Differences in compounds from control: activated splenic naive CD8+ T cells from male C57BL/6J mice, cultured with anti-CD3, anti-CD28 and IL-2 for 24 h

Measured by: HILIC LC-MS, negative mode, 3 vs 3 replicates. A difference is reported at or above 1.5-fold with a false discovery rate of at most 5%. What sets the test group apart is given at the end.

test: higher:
metabolite	factor	consistent_replicates
Arachidonic acid	45-fold	3/3
FA 22:5	23-fold	3/3
FA 20:3	20-fold	3/3
Adrenic acid	18-fold	3/3
Docosahexaenoic acid	14-fold	3/3
EPA	14-fold	3/3
Uracil	13-fold	3/3
Uridine	12-fold	3/3
Acetoacetic acid	9.8-fold	3/3
FA 16:2	7.4-fold	3/3
Oxalic acid	5.5-fold	3/3
PG 20:4_18:1	5.3-fold	3/3
Linoleic acid	5.2-fold	3/3
gamma-Linolenic acid	4.8-fold	3/3
PG 18:1_18:2	4.5-fold	3/3
FA 20:2	3.9-fold	3/3
Lignoceric acid	3.4-fold	3/3
5-Keto-gluconic acid	3.4-fold	3/3
11-HETE	2.9-fold	3/3
FA 17:1	2.6-fold	3/3
PG 18:2_18:2	2.6-fold	3/3
Oleic acid	2.5-fold	3/3
Myristoleic acid	2.4-fold	3/3
Palmitoleic acid	2.3-fold	3/3
FA 22:3	2.1-fold	3/3
Isocaproic acid	2.1-fold	3/3
FA 19:1	2-fold	3/3
Glucose	1.9-fold	3/3

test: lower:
metabolite	factor	consistent_replicates
Carbamoylaspartic acid	300-fold	3/3
UDP-glucuronic acid	110-fold	3/3
UTP	110-fold	3/3
UDP	97-fold	3/3
LPI 16:0	94-fold	3/3
N-Acetylmethionine	94-fold	3/3
LPI 18:1	82-fold	3/3
UDP-glucose	65-fold	3/3
CDP	62-fold	3/3
Cyclic ADP-ribose	57-fold	3/3
Phosphoenolpyruvic acid	53-fold	3/3
ADP	45-fold	3/3
Glycerophosphoinositol	44-fold	3/3
GDP	44-fold	3/3
PG 16:1_16:0	34-fold	3/3
3-Phosphoglyceric acid	33-fold	3/3
Orotic acid	32-fold	3/3
O-Succinyl-homoserine	29-fold	3/3
Glyceraldehyde 3-phosphate	28-fold	3/3
6-Phosphogluconic acid	24-fold	3/3
LPI 18:0	24-fold	3/3
Glu-Gly	23-fold	3/3
Hypotaurine	22-fold	3/3
N-Acetylglutamine	20-fold	3/3
Fructose 1,6-bisphosphate	18-fold	3/3
Sedoheptulose 7-phosphate	13-fold	3/3
Deoxyuridine	13-fold	3/3
Malic acid	13-fold	3/3
Glucose 6-phosphate	13-fold	3/3
N-Acetylalanine	12-fold	3/3
Ascorbic acid	12-fold	3/3
Aspartyl-glycine	11-fold	3/3
3-Methylcrotonylglycine	9.4-fold	3/3
Fumaric acid	8.2-fold	3/3
Ribose 5-phosphate	6.5-fold	3/3
PS 18:0_18:0	6.2-fold	3/3
N-Acetylthreonine	5.3-fold	3/3
2-Oxoisocaproic acid	5.1-fold	3/3
4-Acetylbutyric acid	5.1-fold	3/3
Thymidine	5.1-fold	3/3
N-Formylaspartic acid	4.3-fold	3/3
Glycerol 3-phosphate	4-fold	3/3
Malonic acid	3.1-fold	3/3
Lactic acid	2.9-fold	3/3
2-Oxoglutaric acid	2.4-fold	3/3
PG 18:1_16:0	2.3-fold	3/3
Glycine	2.1-fold	3/3
Citric acid	2-fold	3/3
Propionylglycine	1.9-fold	3/3
4-Hydroxyproline	1.9-fold	3/3
4-Methyleneglutamic acid	1.9-fold	3/3
Pantothenic acid	1.8-fold	3/3
Proline	1.8-fold	3/3
Aspartic acid	1.6-fold	3/3

The two groups: G6pd knockout vs G6pd control. Naive splenic CD8+ T cells from male mice with a T cell-specific deletion of G6pd (floxed allele with CD4-Cre) were compared with cells from floxed littermates lacking Cre, after 24 h activation with anti-CD3, anti-CD28 and IL-2. G6pd is X-linked, so males carrying the floxed allele lose the gene entirely in Cre-expressing T cells. G6PD makes NADPH at the entry step of the oxidative pentose phosphate pathway, and knockout T cells undergo apoptosis after activation, driven by cystine import combined with low NADPH.

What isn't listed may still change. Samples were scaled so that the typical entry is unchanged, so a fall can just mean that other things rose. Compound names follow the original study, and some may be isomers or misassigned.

6-Phosphogluconic acid, the product of the G6PD step, falls about 24-fold, and the downstream sugar phosphates ribose 5-phosphate and sedoheptulose 7-phosphate fall too. Nucleotides, glycolytic intermediates and the pyrimidine precursors carbamoylaspartic acid and orotic acid all drop more than ten-fold, while free polyunsaturated fatty acids such as arachidonic acid rise. Because the knockout cells are dying at this point, much of the broad depletion probably reflects cell death rather than specific pathway blocks.